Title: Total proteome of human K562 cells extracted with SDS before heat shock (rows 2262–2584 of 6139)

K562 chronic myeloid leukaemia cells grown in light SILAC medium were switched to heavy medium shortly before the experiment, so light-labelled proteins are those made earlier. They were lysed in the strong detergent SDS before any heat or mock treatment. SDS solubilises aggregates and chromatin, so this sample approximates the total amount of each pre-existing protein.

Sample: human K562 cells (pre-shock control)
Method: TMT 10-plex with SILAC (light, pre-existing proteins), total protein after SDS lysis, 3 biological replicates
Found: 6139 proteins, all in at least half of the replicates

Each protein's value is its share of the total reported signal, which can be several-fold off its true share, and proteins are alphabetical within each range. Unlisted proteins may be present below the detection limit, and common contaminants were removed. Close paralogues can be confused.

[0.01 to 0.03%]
Gene	Description
ABHD14B	Protein ABHD14B
ACSF3	Acyl-CoA synthetase family member 3, mitochondrial
ACTG1	Actin, cytoplasmic 2
ADAM10	Disintegrin and metalloproteinase domain-containing protein 10
ADD3	Gamma-adducin
AIP	AH receptor-interacting protein
AKAP1	A-kinase anchor protein 1, mitochondrial
AKAP8	A-kinase anchor protein 8
ANAPC4	Anaphase-promoting complex subunit 4
ANP32E	Acidic leucine-rich nuclear phosphoprotein 32 family member E
AP2S1	AP-2 complex subunit sigma
ARAF	ARAF protein
ARL15	ADP-ribosylation factor-like protein 15
AVL9	Late secretory pathway protein AVL9 homolog
BAZ2A	Bromodomain adjacent to zinc finger domain protein 2A
BCAT2	Branched-chain-amino-acid aminotransferase, mitochondrial
BTAF1	TATA-binding protein-associated factor 172
CASP6	Caspase-6
CBLL1	E3 ubiquitin-protein ligase Hakai
CD63	CD63 antigen
CDK5	Cyclin-dependent kinase 5
CDK5RAP2	CDK5 regulatory subunit-associated protein 2
CHAMP1	Chromosome alignment-maintaining phosphoprotein 1
CHD1L	Chromodomain-helicase-DNA-binding protein 1-like
CHTOP	Chromatin target of PRMT1 protein
CISD1	CDGSH iron-sulfur domain-containing protein 1
COG5	Conserved oligomeric Golgi complex subunit 5
COPS7A	COP9 signalosome complex subunit 7a
CORO2A	Coronin-2A
CSRP1	Cysteine and glycine-rich protein 1
DBT	Lipoamide acyltransferase component of branched-chain alpha-keto acid dehydrogenase complex, mitochondrial
DCPS	m7GpppX diphosphatase
DDAH2	Putative hydrolase DDAH2
DDX39A	ATP-dependent RNA helicase DDX39A
DDX55	ATP-dependent RNA helicase DDX55
DHX33	ATP-dependent RNA helicase DHX33
DHX8	ATP-dependent RNA helicase DHX8
DMAP1	DNA methyltransferase 1-associated protein 1
DNAJB6	DnaJ homolog subfamily B member 6
DNAJC1	DnaJ homolog subfamily C member 1
DNAJC21	DnaJ homolog subfamily C member 21
DPM1	Dolichol-phosphate mannosyltransferase subunit 1
DTYMK	Thymidylate kinase
EED	Polycomb protein EED
EHMT2	Histone-lysine N-methyltransferase EHMT2
EIF4E	Eukaryotic translation initiation factor 4E
EIF4G3	Eukaryotic translation initiation factor 4 gamma 3
ELL	RNA polymerase II elongation factor ELL
ENO2	Gamma-enolase
ENY2	Transcription and mRNA export factor ENY2
ERBIN	Erbin
ERC1	ELKS/Rab6-interacting/CAST family member 1
ERCC2	General transcription and DNA repair factor IIH helicase subunit XPD
EXOSC1	Exosome complex component CSL4
EXOSC4	Exosome complex component RRP41
F11R	Junctional adhesion molecule A
FAM136A	Protein FAM136A
FKBP9	Peptidyl-prolyl cis-trans isomerase FKBP9
FN3K	Fructosamine-3-kinase
FOXK1	Forkhead box protein K1
FSAF1	40S small subunit processome assembly factor 1
GAB2	GRB2-associated-binding protein 2
GABPA	GA-binding protein alpha chain
GNAI3	Guanine nucleotide-binding protein G(i) subunit alpha-3
GNB1L	Guanine nucleotide-binding protein subunit beta-like protein 1
GTF2B	Transcription initiation factor IIB
GTF2H1	General transcription factor IIH subunit 1
GUSB	Beta-glucuronidase
HACD3	Very-long-chain (3R)-3-hydroxyacyl-CoA dehydratase 3
HAUS6	HAUS augmin-like complex subunit 6
HECTD1	E3 ubiquitin-protein ligase HECTD1
HIC2	Hypermethylated in cancer 2 protein
HINT2	Adenosine 5'-monophosphoramidase HINT2
HMGN5	High mobility group nucleosome-binding domain-containing protein 5
HN1L	Hematological and neurological-expressed 1-like protein
HNRNPH2	Heterogeneous nuclear ribonucleoprotein H2
IMP3	U3 small nucleolar ribonucleoprotein protein IMP3
IRAK4	Interleukin-1 receptor-associated kinase 4
IST1	IST1 homolog
IVNS1ABP	Influenza virus NS1A-binding protein
KIF5A	Kinesin heavy chain isoform 5A
LAMTOR1	Ragulator complex protein LAMTOR1
LDAH	Lipid droplet-associated hydrolase
LGALS8	Galectin
LIMS1	LIM and senescent cell antigen-like-containing domain protein 1
LNPK	Endoplasmic reticulum junction formation protein lunapark
LRIF1	Ligand-dependent nuclear receptor-interacting factor 1
LSM7	U6 snRNA-associated Sm-like protein LSm7
LUC7L	Putative RNA-binding protein Luc7-like 1
MAGEA1	Melanoma-associated antigen 1
MAGI1	Membrane-associated guanylate kinase, WW and PDZ domain-containing protein 1
MAP1LC3B2	Microtubule-associated protein 1 light chain 3 beta 2
MCUR1	Mitochondrial calcium uniporter regulator 1
MED16	Mediator of RNA polymerase II transcription subunit 16
METTL3	N(6)-adenosine-methyltransferase catalytic subunit METTL3
MRPL9	39S ribosomal protein L9, mitochondrial
MRPS15	Small ribosomal subunit protein uS15m
MT-CO2	Cytochrome c oxidase subunit 2
MTA1	Metastasis-associated protein MTA1
MTCH2	Mitochondrial carrier homolog 2
MTR	Methionine synthase
MVD	Diphosphomevalonate decarboxylase
MYL6	Myosin light polypeptide 6
NBEAL2	Neurobeachin-like protein 2
NDUFA4	Cytochrome c oxidase subunit NDUFA4
NDUFA8	NADH dehydrogenase [ubiquinone] 1 alpha subcomplex subunit 8
NDUFAF2	NADH dehydrogenase [ubiquinone] 1 alpha subcomplex assembly factor 2
NIPSNAP3A	Protein NipSnap homolog 3A
NOC4L	Nucleolar complex protein 4 homolog
OXNAD1	Oxidoreductase NAD-binding domain-containing protein 1
PAAF1	Proteasomal ATPase-associated factor 1
PAXBP1	PAX3- and PAX7-binding protein 1
PCTP	Phosphatidylcholine transfer protein
PDCD2L	Programmed cell death protein 2-like
PDXK	Pyridoxal kinase
PEF1	Peflin
PHIP	PH-interacting protein
PITPNA	Phosphatidylinositol transfer protein alpha isoform
PLXNA1	Plexin-A1
POLR2C	DNA-directed RNA polymerase II subunit RPB3
POLR3D	DNA-directed RNA polymerase III subunit RPC4
PPIE	Peptidyl-prolyl cis-trans isomerase
PPP3R1	Calcineurin subunit B type 1
PRAME	Melanoma antigen preferentially expressed in tumors
PRKAG1	5'-AMP-activated protein kinase subunit gamma-1
PRORP	Mitochondrial ribonuclease P catalytic subunit
PRPSAP2	Phosphoribosyl pyrophosphate synthase-associated protein 2
PYGL	Glycogen phosphorylase, liver form
QPRT	Nicotinate-nucleotide pyrophosphorylase [carboxylating]
QRSL1	Glutamyl-tRNA(Gln) amidotransferase subunit A, mitochondrial
RAB12	Ras-related protein Rab-12
RAB18	Ras-related protein Rab-18
RABGGTB	Geranylgeranyl transferase type-2 subunit beta
RAP1B	Ras-related protein Rap-1b
RCSD1	CapZ-interacting protein
REPS1	RalBP1-associated Eps domain-containing protein 1
RMDN1	Regulator of microtubule dynamics protein 1
RNASEH2B	Ribonuclease H2 subunit B
RNF213	E3 ubiquitin-protein ligase RNF213
RNF214	RING finger protein 214
RPF1	Ribosome production factor 1
RPL26	Large ribosomal subunit protein uL24
RPRD1B	Regulation of nuclear pre-mRNA domain-containing protein 1B
RPS29	40S ribosomal protein S29
SCAF4	SR-related and CTD-associated factor 4
SCCPDH	Saccharopine dehydrogenase-like oxidoreductase
SDE2	Splicing regulator SDE2
SDF4	45 kDa calcium-binding protein
SEPT11	Septin-11
SH3BGRL3	SH3 domain-binding glutamic acid-rich-like protein 3
SLC25A4	ADP/ATP translocase 1
SLC27A2	Long-chain fatty acid transport protein 2
SLC7A5	Large neutral amino acids transporter small subunit 1
SMARCD1	SWI/SNF-related matrix-associated actin-dependent regulator of chromatin subfamily D member 1
SMG1	Serine/threonine-protein kinase SMG1
SMG7	Nonsense-mediated mRNA decay factor SMG7
SMNDC1	Survival of motor neuron-related-splicing factor 30
SNRPGP15	Putative small nuclear ribonucleoprotein G-like protein 15
SNX17	Sorting nexin-17
SPART	Spartin
SPOUT1	28S rRNA (uridine-N(3))-methyltransferase
SPTLC2	Serine palmitoyltransferase 2
SRI	Sorcin
STAT5B	Signal transducer and activator of transcription 5B
STXBP1	Syntaxin-binding protein 1
TACC1	Transforming acidic coiled-coil-containing protein 1
TBC1D4	TBC1 domain family member 4
TLK2	Serine/threonine-protein kinase tousled-like 2
TM9SF3	Transmembrane 9 superfamily member 3
TMA16	Translation machinery-associated protein 16
TMEM209	Transmembrane protein 209
TRIP12	E3 ubiquitin-protein ligase TRIP12
TRIP6	Thyroid receptor-interacting protein 6
TRMT5	tRNA (guanine(37)-N(1))-methyltransferase
TRPV2	Transient receptor potential cation channel subfamily V member 2
TSSC1	Protein TSSC1
UBR2	E3 ubiquitin-protein ligase UBR2
UCKL1	Uridine-cytidine kinase-like 1
USP11	Ubiquitin carboxyl-terminal hydrolase 11
USP36	Ubiquitin carboxyl-terminal hydrolase 36
UTP18	U3 small nucleolar RNA-associated protein 18 homolog
VAC14	Protein VAC14 homolog
VPS29	Vacuolar protein sorting-associated protein 29
WDR11	WD repeat-containing protein 11
WDR74	WD repeat-containing protein 74
YEATS4	YEATS domain-containing protein 4
YES1	Tyrosine-protein kinase
ZCCHC9	Zinc finger CCHC domain-containing protein 9
ZWILCH	Protein zwilch homolog
ZYX	Zyxin

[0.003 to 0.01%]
Gene	Protein name
ACOT9	Acyl-coenzyme A thioesterase 9, mitochondrial
ANKZF1	tRNA endonuclease ANKZF1
ARHGAP18	Rho GTPase-activating protein 18
ARHGAP6	Rho GTPase-activating protein 6
ARIH1	E3 ubiquitin-protein ligase ARIH1
ARMC8	Armadillo repeat-containing protein 8
ASCC2	Activating signal cointegrator 1 complex subunit 2
C8orf33	UPF0488 protein C8orf33
CBFA2T3	Protein CBFA2T3
CDK11B	Cyclin-dependent kinase 11B
CDK5RAP1	Mitochondrial tRNA methylthiotransferase CDK5RAP1
CFAP20	Cilia- and flagella-associated protein 20
CHMP7	Charged multivesicular body protein 7
CLSPN	Claspin
CNOT3	CCR4-NOT transcription complex subunit 3
COPS5	COP9 signalosome complex subunit 5
COX7A2	Cytochrome c oxidase subunit 7A2, mitochondrial
CPD	Carboxypeptidase D
CT45A10	Cancer/testis antigen family 45 member A10
CTCF	Transcriptional repressor CTCF
CYB5R1	NADH-cytochrome b5 reductase 1
DCTN4	Dynactin subunit 4
DCXR	L-xylulose reductase
DPP9	Dipeptidyl peptidase 9
DSTN	Destrin
EARS2	Probable glutamate--tRNA ligase, mitochondrial
EDC3	Enhancer of mRNA-decapping protein 3
EML3	Echinoderm microtubule associated protein like 3, isoform CRA_e
EXOC7	Exocyst complex component 7
FER	Tyrosine-protein kinase Fer
FTH1	Ferritin heavy chain
FUNDC2	FUN14 domain-containing protein 2
GNA11	Guanine nucleotide-binding protein subunit alpha-11
GNL3L	Guanine nucleotide-binding protein-like 3-like protein
GPATCH8	G patch domain-containing protein 8
GTPBP1	GTP-binding protein 1
HDGFL2	Hepatoma-derived growth factor-related protein 2
HEATR5A	HEAT repeat-containing protein 5A
HELZ	Probable helicase with zinc finger domain
HOOK3	Protein Hook homolog 3
IKZF1	DNA-binding protein Ikaros
INTS3	Integrator complex subunit 3
K7EK78	NADH dehydrogenase [ubiquinone] 1 alpha subcomplex subunit 11
KLC2	Kinesin light chain 2
KMT2A	Histone-lysine N-methyltransferase 2A
KYAT3	Kynurenine--oxoglutarate transaminase 3
LSM14B	Protein LSM14 homolog B
MAP2K1	Dual specificity mitogen-activated protein kinase kinase 1
MAP3K20	Mitogen-activated protein kinase kinase kinase 20
MAPK14	Mitogen-activated protein kinase 14
MCCC1	Methylcrotonoyl-CoA carboxylase subunit alpha, mitochondrial
MEAF6	Chromatin modification-related protein MEAF6
MED14	Mediator of RNA polymerase II transcription subunit 14
METTL16	RNA N(6)-adenosine-methyltransferase METTL16
MFN2	Mitofusin-2
Mgu	Uroporphyrinogen-III synthase
MOGS	Mannosyl-oligosaccharide glucosidase
MRPL15	Large ribosomal subunit protein uL15m
MRPL21	Large ribosomal subunit protein bL21m
MRPL3	39S ribosomal protein L3, mitochondrial
MRPL44	Large ribosomal subunit protein mL44
MRPS16	Small ribosomal subunit protein bS16m
MRPS26	Small ribosomal subunit protein mS26
MRRF	Ribosome-recycling factor, mitochondrial
NCK1	SH2/SH3 adapter protein NCK1
NDUFC2	NADH dehydrogenase [ubiquinone] 1 subunit C2
NDUFS2	NADH dehydrogenase [ubiquinone] iron-sulfur protein 2, mitochondrial
NDUFS6	NADH dehydrogenase [ubiquinone] iron-sulfur protein 6, mitochondrial
NFS1	Cysteine desulfurase
NOA1	Nitric oxide-associated protein 1
NSUN4	5-cytosine rRNA methyltransferase NSUN4
OSBPL6	Oxysterol-binding protein-related protein 6
OXA1L	Mitochondrial inner membrane protein OXA1L
P0DN76	Splicing factor U2AF 35 kDa subunit-like protein
PATL1	Protein PAT1 homolog 1
PCNT	Pericentrin
PDPR	Pyruvate dehydrogenase phosphatase regulatory subunit, mitochondrial
PDXP	Chronophin
PELO	Protein pelota homolog
PFDN4	Prefoldin subunit 4
PHAX	Phosphorylated adapter RNA export protein
PHF5A	PHD finger-like domain-containing protein 5A
PIK3C3	Phosphatidylinositol 3-kinase catalytic subunit type 3
PIN1	Peptidylprolyl isomerase
PMM2	Phosphomannomutase 2
POLDIP2	Polymerase delta-interacting protein 2
POLR3E	DNA-directed RNA polymerase III subunit RPC5
PPM1B	Protein phosphatase 1B
PRDM2	PR domain zinc finger protein 2
PRKCA	Protein kinase C alpha type
PRPF38B	Pre-mRNA-splicing factor 38B
PRPF39	Pre-mRNA-processing factor 39
PSMG2	Proteasome assembly chaperone 2
QDPR	Dihydropteridine reductase
RAB35	Ras-related protein Rab-35
RABGGTA	Geranylgeranyl transferase type-2 subunit alpha
RCOR3	REST corepressor 3
RDH11	Retinol dehydrogenase 11
RMDN3	Regulator of microtubule dynamics protein 3
RPRD1A	Regulation of nuclear pre-mRNA domain-containing protein 1A
RPTOR	Regulatory-associated protein of mTOR
SEC11A	Signal peptidase complex catalytic subunit SEC11
SEC23B	Protein transport protein Sec23B
SGTA	Small glutamine-rich tetratricopeptide repeat-containing protein alpha
SH3BGRL	Adapter SH3BGRL
SLC25A17	Peroxisomal membrane protein PMP34
SLC27A4	Long-chain fatty acid transport protein 4
SLC2A1	Solute carrier family 2, facilitated glucose transporter member 1
SMC5	Structural maintenance of chromosomes protein 5
SP100	Nuclear autoantigen Sp-100
SQLE	Squalene monooxygenase
SRGAP2	SLIT-ROBO Rho GTPase-activating protein 2
STAT2	Signal transducer and activator of transcription 2
STIM1	STIM1L
STX3	Syntaxin-3
TFB1M	Dimethyladenosine transferase 1, mitochondrial
THADA	tRNA (32-2'-O)-methyltransferase regulator THADA
THOC6	THO complex subunit 6
TIAL1	Nucleolysin TIAR
TIMM23	Mitochondrial import inner membrane translocase subunit Tim23
TMEM109	Voltage-gated monoatomic cation channel TMEM109
TMSB4X	Thymosin beta-4
TOP3B	DNA topoisomerase 3-beta-1
TPM4	Tropomyosin alpha-4 chain
TRAPPC12	Trafficking protein particle complex subunit 12
UBE2I	SUMO-conjugating enzyme
VARS2	Valine--tRNA ligase, mitochondrial
VPS16	Vacuolar protein sorting-associated protein 16 homolog
VPS51	Vacuolar protein sorting-associated protein 51 homolog
VPS52	Vacuolar protein sorting-associated protein 52 homolog
XPR1	Solute carrier family 53 member 1
YTHDF3	YTH domain-containing family protein 3
ZNF277	Zinc finger protein 277